At1g75140 Uncharacterized membrane protein At1g75140 in Arabidopsis thaliana

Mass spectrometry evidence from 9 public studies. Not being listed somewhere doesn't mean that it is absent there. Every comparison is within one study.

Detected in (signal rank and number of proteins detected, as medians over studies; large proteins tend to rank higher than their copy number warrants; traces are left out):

- root; rank 3100 of 7800 (2 studies, 2800 to 3300)
- seedling; rank 3000 of 4400 (2 studies, 2600 to 3400)
- seed; rank 4400 of 7800 (1 study)
- whole plant; rank 5000 of 8400 (2 studies, 4300 to 5800)

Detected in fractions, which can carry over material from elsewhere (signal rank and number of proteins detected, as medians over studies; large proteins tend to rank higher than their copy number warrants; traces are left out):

- seed, polysomes; rank 1900 of 6400 (1 study)

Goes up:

- seeds of Arabidopsis thaliana accession Cvi-0 vs seeds of Arabidopsis thaliana accession Col-0 | Cvi-0 vs Col-0, imbibed seeds, monosomal fraction | 2.4x (n=3)

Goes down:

- Arabidopsis thaliana plants | nitrogen starvation vs control with nitrogen, in atg7 knockout | 1.6x (n=4)

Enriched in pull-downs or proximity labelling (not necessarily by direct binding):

- streptavidin pull-downs of biotinylated proteins from 4-day-old Arabidopsis thaliana seedlings | PNET1-TurboID pull-down vs wild type | quantified only in PNET1-TurboID (n=2)